# VIT_05s0020g04110, Early light-induced protein 1, chloroplastic, Vitis vinifera

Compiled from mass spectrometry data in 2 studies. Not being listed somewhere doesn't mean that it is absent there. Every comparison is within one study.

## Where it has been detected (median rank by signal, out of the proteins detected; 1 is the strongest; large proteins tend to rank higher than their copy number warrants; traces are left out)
• leaf (Vitis vinifera with Grapevine red blotch virus): rank 760 of 3000 (1 study)
• leaf: rank 760 of 2900 (1 study)
• leaf petiole (Vitis vinifera with Grapevine red blotch virus): rank 1000 of 4000 (1 study)
• berry skin: rank 510 of 940 (1 study)
• leaf petiole: rank 1100 of 3900 (1 study)